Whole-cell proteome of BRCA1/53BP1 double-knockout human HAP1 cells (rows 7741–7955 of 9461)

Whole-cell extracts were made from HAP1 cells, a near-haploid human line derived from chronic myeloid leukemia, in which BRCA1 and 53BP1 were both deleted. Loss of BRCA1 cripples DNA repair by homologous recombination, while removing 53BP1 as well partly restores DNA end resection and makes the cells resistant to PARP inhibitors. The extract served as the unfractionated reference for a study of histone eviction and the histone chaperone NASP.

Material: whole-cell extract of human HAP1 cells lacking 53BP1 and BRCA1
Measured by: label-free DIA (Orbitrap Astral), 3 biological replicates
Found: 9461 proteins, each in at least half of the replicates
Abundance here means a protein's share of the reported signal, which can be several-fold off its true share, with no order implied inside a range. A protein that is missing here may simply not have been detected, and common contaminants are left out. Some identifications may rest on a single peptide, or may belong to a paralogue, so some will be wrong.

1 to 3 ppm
{"Gene name": "ABHD14A", "Accession": "Q9BUJ0", "Protein name": "Protein ABHD14A"}
{"Gene name": "ABRAXAS1", "Accession": "Q6UWZ7", "Protein name": "BRCA1-A complex subunit Abraxas 1"}
{"Gene name": "ALG14", "Accession": "Q96F25", "Protein name": "UDP-N-acetylglucosamine transferase subunit ALG14"}
{"Gene name": "ALKBH6", "Accession": "Q3KRA9", "Protein name": "Probable RNA/DNA demethylase ALKBH6"}
{"Gene name": "AMACR", "Accession": "Q9UHK6", "Protein name": "Alpha-methylacyl-CoA racemase"}
{"Gene name": "ANAPC15", "Accession": "P60006", "Protein name": "Anaphase-promoting complex subunit 15"}
{"Gene name": "ANKDD1A", "Accession": "Q495B1", "Protein name": "Ankyrin repeat and death domain-containing protein 1A"}
{"Gene name": "ARMC5", "Accession": "Q96C12", "Protein name": "Armadillo repeat-containing protein 5"}
{"Gene name": "ARMCX5", "Accession": "Q6P1M9", "Protein name": "Armadillo repeat-containing X-linked protein 5"}
{"Gene name": "ARSA", "Accession": "P15289", "Protein name": "Arylsulfatase A"}
{"Gene name": "ATXN1L", "Accession": "P0C7T5", "Protein name": "Ataxin-1-like"}
{"Gene name": "BBS10", "Accession": "Q8TAM1", "Protein name": "BBSome complex assembly protein BBS10"}
{"Gene name": "BBS4", "Accession": "Q96RK4", "Protein name": "BBSome complex member BBS4"}
{"Gene name": "BCL11B", "Accession": "Q9C0K0", "Protein name": "B-cell lymphoma/leukemia 11B"}
{"Gene name": "BCL2L2", "Accession": "Q92843", "Protein name": "Bcl-2-like protein 2"}
{"Gene name": "BCL7B", "Accession": "Q9BQE9", "Protein name": "B-cell CLL/lymphoma 7 protein family member B"}
{"Gene name": "BLTP2", "Accession": "Q14667", "Protein name": "Bridge-like lipid transfer protein family member 2"}
{"Gene name": "BTBD9", "Accession": "Q96Q07", "Protein name": "BTB/POZ domain-containing protein 9"}
{"Gene name": "C19orf12", "Accession": "Q9NSK7", "Protein name": "Protein C19orf12"}
{"Gene name": "CACNB3", "Accession": "P54284", "Protein name": "Voltage-dependent L-type calcium channel subunit beta-3"}
{"Gene name": "CAMKK1", "Accession": "Q8N5S9", "Protein name": "Calcium/calmodulin-dependent protein kinase kinase 1"}
{"Gene name": "CAMKMT", "Accession": "Q7Z624", "Protein name": "Calmodulin-lysine N-methyltransferase"}
{"Gene name": "CAPG", "Accession": "P40121", "Protein name": "Macrophage-capping protein"}
{"Gene name": "CARD10", "Accession": "Q9BWT7", "Protein name": "Caspase recruitment domain-containing protein 10"}
{"Gene name": "CASP9", "Accession": "P55211", "Protein name": "Caspase-9"}
{"Gene name": "CASZ1", "Accession": "Q86V15", "Protein name": "Zinc finger protein castor homolog 1"}
{"Gene name": "CBARP", "Accession": "Q8N350", "Protein name": "Voltage-dependent calcium channel beta subunit-associated regulatory protein"}
{"Gene name": "CCDC102A", "Accession": "Q96A19", "Protein name": "Coiled-coil domain-containing protein 102A"}
{"Gene name": "CDK18", "Accession": "Q07002", "Protein name": "Cyclin-dependent kinase 18"}
{"Gene name": "CEBPB", "Accession": "P17676", "Protein name": "CCAAT/enhancer-binding protein beta"}
{"Gene name": "CELSR1", "Accession": "Q9NYQ6", "Protein name": "Cadherin EGF LAG seven-pass G-type receptor 1"}
{"Gene name": "CENPO", "Accession": "Q9BU64", "Protein name": "Centromere protein O"}
{"Gene name": "CEP120", "Accession": "Q8N960", "Protein name": "Centrosomal protein of 120 kDa"}
{"Gene name": "CEP20", "Accession": "Q96NB1", "Protein name": "Centrosomal protein 20"}
{"Gene name": "CEP83", "Accession": "Q9Y592", "Protein name": "Centrosomal protein of 83 kDa"}
{"Gene name": "CLEC2B", "Accession": "Q92478", "Protein name": "C-type lectin domain family 2 member B"}
{"Gene name": "CNTFR", "Accession": "P26992", "Protein name": "Ciliary neurotrophic factor receptor subunit alpha"}
{"Gene name": "COQ10B", "Accession": "Q9H8M1", "Protein name": "Coenzyme Q-binding protein COQ10 homolog B, mitochondrial"}
{"Gene name": "CPEB2/CPEB3", "Accession": "Q7Z5Q1", "Protein name": "Cytoplasmic polyadenylation element-binding protein 2"}
{"Gene name": "CYB561", "Accession": "P49447", "Protein name": "Transmembrane ascorbate-dependent reductase CYB561"}
{"Gene name": "CYB5D2", "Accession": "Q8WUJ1", "Protein name": "Neuferricin"}
{"Gene name": "CYP4F22", "Accession": "Q6NT55", "Protein name": "Ultra-long-chain fatty acid omega-hydroxylase"}
{"Gene name": "DCAF12", "Accession": "Q5T6F0", "Protein name": "DDB1- and CUL4-associated factor 12"}
{"Gene name": "DCAF15", "Accession": "Q66K64", "Protein name": "DDB1- and CUL4-associated factor 15"}
{"Gene name": "DCLK2/DCX", "Accession": "Q8N568", "Protein name": "Serine/threonine-protein kinase DCLK2"}
{"Gene name": "DENND2B", "Accession": "P78524", "Protein name": "DENN domain-containing protein 2B"}
{"Gene name": "DESI2", "Accession": "Q9BSY9", "Protein name": "Deubiquitinase DESI2"}
{"Gene name": "DIPK1B", "Accession": "Q5VUD6", "Protein name": "Divergent protein kinase domain 1B"}
{"Gene name": "DNAL1", "Accession": "Q4LDG9", "Protein name": "Dynein axonemal light chain 1"}
{"Gene name": "DTX2", "Accession": "Q86UW9", "Protein name": "Probable E3 ubiquitin-protein ligase DTX2"}
{"Gene name": "DUSP16", "Accession": "Q9BY84", "Protein name": "Dual specificity protein phosphatase 16"}
{"Gene name": "E2F8", "Accession": "A0AVK6", "Protein name": "Transcription factor E2F8"}
{"Gene name": "EAF1", "Accession": "Q96JC9", "Protein name": "ELL-associated factor 1"}
{"Gene name": "EVI5L", "Accession": "Q96CN4", "Protein name": "EVI5-like protein"}
{"Gene name": "EYA4", "Accession": "O95677", "Protein name": "Protein phosphatase EYA4"}
{"Gene name": "FAAP100", "Accession": "Q0VG06", "Protein name": "Fanconi anemia core complex-associated protein 100"}
{"Gene name": "FAAP24", "Accession": "Q9BTP7", "Protein name": "Fanconi anemia core complex-associated protein 24"}
{"Gene name": "FAM171A1/FAM171A2", "Accession": "Q5VUB5", "Protein name": "Protein FAM171A1"}
{"Gene name": "FAN1", "Accession": "Q9Y2M0", "Protein name": "Fanconi-associated nuclease 1"}
{"Gene name": "FAS", "Accession": "P25445", "Protein name": "Tumor necrosis factor receptor superfamily member 6"}
{"Gene name": "FBXO44", "Accession": "Q9H4M3", "Protein name": "F-box only protein 44"}
{"Gene name": "FEM1A", "Accession": "Q9BSK4", "Protein name": "Protein fem-1 homolog A"}
{"Gene name": "FGF2", "Accession": "P09038", "Protein name": "Fibroblast growth factor 2"}
{"Gene name": "FGGY", "Accession": "Q96C11", "Protein name": "FGGY carbohydrate kinase domain-containing protein"}
{"Gene name": "FIGN", "Accession": "Q5HY92", "Protein name": "Fidgetin"}
{"Gene name": "FRMD6", "Accession": "Q96NE9", "Protein name": "FERM domain-containing protein 6"}
{"Gene name": "FUT11", "Accession": "Q495W5", "Protein name": "GDP-fucose protein O-fucosyltransferase 4"}
{"Gene name": "GALNT10", "Accession": "Q86SR1", "Protein name": "Polypeptide N-acetylgalactosaminyltransferase 10"}
{"Gene name": "GALNT12", "Accession": "Q8IXK2", "Protein name": "Polypeptide N-acetylgalactosaminyltransferase 12"}
{"Gene name": "GASK1B", "Accession": "Q6UWH4", "Protein name": "Golgi-associated kinase 1B"}
{"Gene name": "GFOD2/GFOD1", "Accession": "Q3B7J2", "Protein name": "Glucose-fructose oxidoreductase domain-containing protein 2"}
{"Gene name": "GK5", "Accession": "Q6ZS86", "Protein name": "Glycerol kinase 5"}
{"Gene name": "GKAP1", "Accession": "Q5VSY0", "Protein name": "G kinase-anchoring protein 1"}
{"Gene name": "GNB5", "Accession": "O14775", "Protein name": "Guanine nucleotide-binding protein subunit beta-5"}
{"Gene name": "GRAMD4", "Accession": "Q6IC98", "Protein name": "GRAM domain-containing protein 4"}
{"Gene name": "GRHL1", "Accession": "Q9NZI5", "Protein name": "Grainyhead-like protein 1 homolog"}
{"Gene name": "GTF3C6", "Accession": "Q969F1", "Protein name": "General transcription factor 3C polypeptide 6"}
{"Gene name": "GUCY1B1", "Accession": "Q02153", "Protein name": "Guanylate cyclase soluble subunit beta-1"}
{"Gene name": "HAPLN3", "Accession": "Q96S86", "Protein name": "Hyaluronan and proteoglycan link protein 3"}
{"Gene name": "HCK", "Accession": "P08631", "Protein name": "Tyrosine-protein kinase HCK"}
{"Gene name": "HSF2", "Accession": "Q03933", "Protein name": "Heat shock factor protein 2"}
{"Gene name": "IFT140", "Accession": "Q96RY7", "Protein name": "Intraflagellar transport protein 140 homolog"}
{"Gene name": "IL1RAP", "Accession": "Q9NPH3", "Protein name": "Interleukin-1 receptor accessory protein"}
{"Gene name": "IRAK4", "Accession": "Q9NWZ3", "Protein name": "Interleukin-1 receptor-associated kinase 4"}
{"Gene name": "KCTD18", "Accession": "Q6PI47", "Protein name": "BTB/POZ domain-containing protein KCTD18"}
{"Gene name": "KDM8", "Accession": "Q8N371", "Protein name": "Bifunctional peptidase and arginyl-hydroxylase JMJD5"}
{"Gene name": "KLHDC10", "Accession": "Q6PID8", "Protein name": "Kelch domain-containing protein 10"}
{"Gene name": "KLHL17", "Accession": "Q6TDP4", "Protein name": "Kelch-like protein 17"}
{"Gene name": "LIFR", "Accession": "P42702", "Protein name": "Leukemia inhibitory factor receptor"}
{"Gene name": "LIMD2", "Accession": "Q9BT23", "Protein name": "LIM domain-containing protein 2"}
{"Gene name": "LIN37", "Accession": "Q96GY3", "Protein name": "Protein lin-37 homolog"}
{"Gene name": "LMO3/LMO1", "Accession": "Q8TAP4", "Protein name": "LIM domain only protein 3"}
{"Gene name": "LPIN2", "Accession": "Q92539", "Protein name": "Phosphatidate phosphatase LPIN2"}
{"Gene name": "MAGEE1", "Accession": "Q9HCI5", "Protein name": "Melanoma-associated antigen E1"}
{"Gene name": "MAP3K1", "Accession": "Q13233", "Protein name": "Mitogen-activated protein kinase kinase kinase 1"}
{"Gene name": "MAP3K6", "Accession": "O95382", "Protein name": "Mitogen-activated protein kinase kinase kinase 6"}
{"Gene name": "MAP4K2", "Accession": "Q12851", "Protein name": "Mitogen-activated protein kinase kinase kinase kinase 2"}
{"Gene name": "MAPK11", "Accession": "Q15759", "Protein name": "Mitogen-activated protein kinase 11"}
{"Gene name": "MAPKBP1", "Accession": "O60336", "Protein name": "Mitogen-activated protein kinase-binding protein 1"}
{"Gene name": "MCPH1", "Accession": "Q8NEM0", "Protein name": "Microcephalin"}
{"Gene name": "MELTF", "Accession": "P08582", "Protein name": "Melanotransferrin"}
{"Gene name": "MFSD6", "Accession": "Q6ZSS7", "Protein name": "Major facilitator superfamily domain-containing protein 6"}
{"Gene name": "MOCOS", "Accession": "Q96EN8", "Protein name": "Molybdenum cofactor sulfurase"}
{"Gene name": "MPLKIP", "Accession": "Q8TAP9", "Protein name": "M-phase-specific PLK1-interacting protein"}
{"Gene name": "MSANTD7", "Accession": "A0A1W2PQ72", "Protein name": "Myb/SANT-like DNA-binding domain-containing protein 7"}
{"Gene name": "N4BP2L2", "Accession": "Q92802", "Protein name": "NEDD4-binding protein 2-like 2"}
{"Gene name": "NAGPA", "Accession": "Q9UK23", "Protein name": "N-acetylglucosamine-1-phosphodiester alpha-N-acetylglucosaminidase"}
{"Gene name": "NCOA4", "Accession": "Q13772", "Protein name": "Nuclear receptor coactivator 4"}
{"Gene name": "NGRN", "Accession": "Q9NPE2", "Protein name": "Neugrin"}
{"Gene name": "NR5A2", "Accession": "O00482", "Protein name": "Nuclear receptor subfamily 5 group A member 2"}
{"Gene name": "NRCAM", "Accession": "Q92823", "Protein name": "Neuronal cell adhesion molecule"}
{"Gene name": "NXT1", "Accession": "Q9UKK6", "Protein name": "NTF2-related export protein 1"}
{"Gene name": "OLFM2", "Accession": "O95897", "Protein name": "Noelin-2"}
{"Gene name": "PACC1", "Accession": "Q9H813", "Protein name": "Proton-activated chloride channel"}
{"Gene name": "PIGN", "Accession": "O95427", "Protein name": "GPI ethanolamine phosphate transferase 1"}
{"Gene name": "PLA2G7", "Accession": "Q13093", "Protein name": "Platelet-activating factor acetylhydrolase"}
{"Gene name": "PLCB1", "Accession": "Q9NQ66", "Protein name": "1-phosphatidylinositol 4,5-bisphosphate phosphodiesterase beta-1"}
{"Gene name": "PLEKHB2", "Accession": "Q96CS7", "Protein name": "Pleckstrin homology domain-containing family B member 2"}
{"Gene name": "POLGARF", "Accession": "A0A3B3IS91", "Protein name": "POLG alternative reading frame"}
{"Gene name": "POLR1H", "Accession": "Q9P1U0", "Protein name": "DNA-directed RNA polymerase I subunit RPA12"}
{"Gene name": "POMT2", "Accession": "Q9UKY4", "Protein name": "Protein O-mannosyl-transferase 2"}
{"Gene name": "PPL", "Accession": "O60437", "Protein name": "Periplakin"}
{"Gene name": "PPP2R5B", "Accession": "Q15173", "Protein name": "Serine/threonine-protein phosphatase 2A 56 kDa regulatory subunit beta isoform"}
{"Gene name": "PRAME", "Accession": "P78395", "Protein name": "Melanoma antigen preferentially expressed in tumors"}
{"Gene name": "PRXL2A", "Accession": "Q9BRX8", "Protein name": "Peroxiredoxin-like 2A"}
{"Gene name": "PRXL2C", "Accession": "Q7RTV5", "Protein name": "Peroxiredoxin-like 2C"}
{"Gene name": "RAB20", "Accession": "Q9NX57", "Protein name": "Ras-related protein Rab-20"}
{"Gene name": "RAB3IL1", "Accession": "Q8TBN0", "Protein name": "Guanine nucleotide exchange factor for Rab-3A"}
{"Gene name": "RAB6C", "Accession": "Q9H0N0", "Protein name": "Ras-related protein Rab-6C"}
{"Gene name": "RALGAPA2", "Accession": "Q2PPJ7", "Protein name": "Ral GTPase-activating protein subunit alpha-2"}
{"Gene name": "RANGRF", "Accession": "Q9HD47", "Protein name": "Ran guanine nucleotide release factor"}
{"Gene name": "RASA2", "Accession": "Q15283", "Protein name": "Ras GTPase-activating protein 2"}
{"Gene name": "REST", "Accession": "Q13127", "Protein name": "RE1-silencing transcription factor"}
{"Gene name": "REXO1", "Accession": "Q8N1G1", "Protein name": "RNA exonuclease 1 homolog"}
{"Gene name": "RFLNA", "Accession": "Q6ZTI6", "Protein name": "Refilin-A"}
{"Gene name": "RNF41", "Accession": "Q9H4P4", "Protein name": "E3 ubiquitin-protein ligase NRDP1"}
{"Gene name": "RPUSD4", "Accession": "Q96CM3", "Protein name": "Pseudouridylate synthase RPUSD4, mitochondrial"}
{"Gene name": "RSAD1", "Accession": "Q9HA92", "Protein name": "Radical S-adenosyl methionine domain-containing protein 1, mitochondrial"}
{"Gene name": "RTEL1", "Accession": "Q9NZ71", "Protein name": "Regulator of telomere elongation helicase 1"}
{"Gene name": "RUFY2", "Accession": "Q8WXA3", "Protein name": "RUN and FYVE domain-containing protein 2"}
{"Gene name": "RUSC2", "Accession": "Q8N2Y8", "Protein name": "AP-4 complex accessory subunit RUSC2"}
{"Gene name": "SAV1", "Accession": "Q9H4B6", "Protein name": "Protein salvador homolog 1"}
{"Gene name": "SBNO2", "Accession": "Q9Y2G9", "Protein name": "Protein strawberry notch homolog 2"}
{"Gene name": "SCLT1", "Accession": "Q96NL6", "Protein name": "Sodium channel and clathrin linker 1"}
{"Gene name": "SCNM1", "Accession": "Q9BWG6", "Protein name": "Sodium channel modifier 1"}
{"Gene name": "SDC4", "Accession": "P31431", "Protein name": "Syndecan-4"}
{"Gene name": "SDK1", "Accession": "Q7Z5N4", "Protein name": "Protein sidekick-1"}
{"Gene name": "SHISA3", "Accession": "A0PJX4", "Protein name": "Protein shisa-3 homolog"}
{"Gene name": "SIX4", "Accession": "Q9UIU6", "Protein name": "Homeobox protein SIX4"}
{"Gene name": "SLC20A2", "Accession": "Q08357", "Protein name": "Sodium-dependent phosphate transporter 2"}
{"Gene name": "SLC22A5", "Accession": "O76082", "Protein name": "Organic cation/carnitine transporter 2"}
{"Gene name": "SLC26A11", "Accession": "Q86WA9", "Protein name": "Sodium-independent sulfate anion transporter"}
{"Gene name": "SLC27A5", "Accession": "Q9Y2P5", "Protein name": "Long-chain fatty acid transport protein 5"}
{"Gene name": "SLC2A8", "Accession": "Q9NY64", "Protein name": "Solute carrier family 2, facilitated glucose transporter member 8"}
{"Gene name": "SLC39A11", "Accession": "Q8N1S5", "Protein name": "Zinc transporter ZIP11"}
{"Gene name": "SNRK", "Accession": "Q9NRH2", "Protein name": "SNF-related serine/threonine-protein kinase"}
{"Gene name": "SNRNP25", "Accession": "Q9BV90", "Protein name": "U11/U12 small nuclear ribonucleoprotein 25 kDa protein"}
{"Gene name": "SOX12/SOX4/SOX11", "Accession": "O15370", "Protein name": "Transcription factor SOX-12"}
{"Gene name": "SPATA33", "Accession": "Q96N06", "Protein name": "Spermatogenesis-associated protein 33"}
{"Gene name": "SPHK2", "Accession": "Q9NRA0", "Protein name": "Sphingosine kinase 2"}
{"Gene name": "SPIDR", "Accession": "Q14159", "Protein name": "DNA repair-scaffolding protein"}
{"Gene name": "SPTB", "Accession": "P11277", "Protein name": "Spectrin beta chain, erythrocytic"}
{"Gene name": "SSX2IP", "Accession": "Q9Y2D8", "Protein name": "Afadin- and alpha-actinin-binding protein"}
{"Gene name": "ST3GAL1", "Accession": "Q11201", "Protein name": "CMP-N-acetylneuraminate-beta-galactosamide-alpha-2,3-sialyltransferase 1"}
{"Gene name": "STARD5", "Accession": "Q9NSY2", "Protein name": "StAR-related lipid transfer protein 5"}
{"Gene name": "STK36", "Accession": "Q9NRP7", "Protein name": "Serine/threonine-protein kinase 36"}
{"Gene name": "SUV39H2", "Accession": "Q9H5I1", "Protein name": "Histone-lysine N-methyltransferase SUV39H2"}
{"Gene name": "SYDE1", "Accession": "Q6ZW31", "Protein name": "Rho GTPase-activating protein SYDE1"}
{"Gene name": "SYK/ZAP70/ANKK1", "Accession": "P43405", "Protein name": "Tyrosine-protein kinase SYK"}
{"Gene name": "SYNM", "Accession": "O15061", "Protein name": "Synemin"}
{"Gene name": "TADA2A", "Accession": "O75478", "Protein name": "Transcriptional adapter 2-alpha"}
{"Gene name": "TAF11", "Accession": "Q15544", "Protein name": "Transcription initiation factor TFIID subunit 11"}
{"Gene name": "TAF5L", "Accession": "O75529", "Protein name": "TAF5-like RNA polymerase II p300/CBP-associated factor-associated factor 65 kDa subunit 5L"}
{"Gene name": "TAGLN", "Accession": "Q01995", "Protein name": "Transgelin"}
{"Gene name": "TASP1", "Accession": "Q9H6P5", "Protein name": "Threonine aspartase 1"}
{"Gene name": "TBC1D30", "Accession": "Q9Y2I9", "Protein name": "TBC1 domain family member 30"}
{"Gene name": "TBC1D9", "Accession": "Q6ZT07", "Protein name": "TBC1 domain family member 9"}
{"Gene name": "TBKBP1", "Accession": "A7MCY6", "Protein name": "TANK-binding kinase 1-binding protein 1"}
{"Gene name": "TBX1", "Accession": "O43435", "Protein name": "T-box transcription factor TBX1"}
{"Gene name": "TCF7L2", "Accession": "Q9NQB0", "Protein name": "Transcription factor 7-like 2"}
{"Gene name": "THAP4", "Accession": "Q8WY91", "Protein name": "Peroxynitrite isomerase THAP4"}
{"Gene name": "TLX1", "Accession": "P31314", "Protein name": "T-cell leukemia homeobox protein 1"}
{"Gene name": "TMEM248", "Accession": "Q9NWD8", "Protein name": "Transmembrane protein 248"}
{"Gene name": "TMEM50A", "Accession": "O95807", "Protein name": "Transmembrane protein 50A"}
{"Gene name": "TMEM62", "Accession": "Q0P6H9", "Protein name": "Transmembrane protein 62"}
{"Gene name": "TNKS/TNKS2", "Accession": "O95271", "Protein name": "Poly [ADP-ribose] polymerase tankyrase-1"}
{"Gene name": "TOX3", "Accession": "O15405", "Protein name": "TOX high mobility group box family member 3"}
{"Gene name": "TP73", "Accession": "O15350", "Protein name": "Tumor protein p73"}
{"Gene name": "TRAF7", "Accession": "Q6Q0C0", "Protein name": "E3 ubiquitin-protein ligase TRAF7"}
{"Gene name": "TRAM2", "Accession": "Q15035", "Protein name": "Translocating chain-associated membrane protein 2"}
{"Gene name": "TRIM41", "Accession": "Q8WV44", "Protein name": "E3 ubiquitin-protein ligase TRIM41"}
{"Gene name": "TRIM71", "Accession": "Q2Q1W2", "Protein name": "E3 ubiquitin-protein ligase TRIM71"}
{"Gene name": "TRIM8", "Accession": "Q9BZR9", "Protein name": "E3 ubiquitin-protein ligase TRIM8"}
{"Gene name": "TSKU", "Accession": "Q8WUA8", "Protein name": "Tsukushi"}
{"Gene name": "TSTD2", "Accession": "Q5T7W7", "Protein name": "Thiosulfate sulfurtransferase/rhodanese-like domain-containing protein 2"}
{"Gene name": "TTPAL", "Accession": "Q9BTX7", "Protein name": "Alpha-tocopherol transfer protein-like"}
{"Gene name": "TVP23B/TVP23C", "Accession": "Q9NYZ1", "Protein name": "Golgi apparatus membrane protein TVP23 homolog B"}
{"Gene name": "UBXN2B", "Accession": "Q14CS0", "Protein name": "UBX domain-containing protein 2B"}
{"Gene name": "USB1", "Accession": "Q9BQ65", "Protein name": "U6 snRNA phosphodiesterase 1"}
{"Gene name": "VANGL2", "Accession": "Q9ULK5", "Protein name": "Vang-like protein 2"}
{"Gene name": "WDR19", "Accession": "Q8NEZ3", "Protein name": "WD repeat-containing protein 19"}
{"Gene name": "WNT5A/WNT5B", "Accession": "P41221", "Protein name": "Protein Wnt-5a"}
{"Gene name": "XPR1", "Accession": "Q9UBH6", "Protein name": "Solute carrier family 53 member 1"}
{"Gene name": "ZBED5", "Accession": "Q49AG3", "Protein name": "Zinc finger BED domain-containing protein 5"}
{"Gene name": "ZBTB20", "Accession": "Q9HC78", "Protein name": "Zinc finger and BTB domain-containing protein 20"}
{"Gene name": "ZCCHC4", "Accession": "Q9H5U6", "Protein name": "rRNA N(6)-adenosine-methyltransferase ZCCHC4"}
{"Gene name": "ZFYVE28", "Accession": "Q9HCC9", "Protein name": "Lateral signaling target protein 2 homolog"}
{"Gene name": "ZHX3", "Accession": "Q9H4I2", "Protein name": "Zinc fingers and homeoboxes protein 3"}
{"Gene name": "ZNF277", "Accession": "Q9NRM2", "Protein name": "Zinc finger protein 277"}
{"Gene name": "ZNF280D", "Accession": "Q6N043", "Protein name": "Zinc finger protein 280D"}
{"Gene name": "ZNF552", "Accession": "Q9H707", "Protein name": "Zinc finger protein 552"}
{"Gene name": "ZNF581", "Accession": "Q9P0T4", "Protein name": "Zinc finger protein 581"}
{"Gene name": "ZNF584", "Accession": "Q8IVC4", "Protein name": "Zinc finger protein 584"}
{"Gene name": "ZNF746/ZNF783/ZNF212", "Accession": "Q6NUN9", "Protein name": "Zinc finger protein 746"}
{"Gene name": "ZSWIM8", "Accession": "A7E2V4", "Protein name": "Zinc finger SWIM domain-containing protein 8"}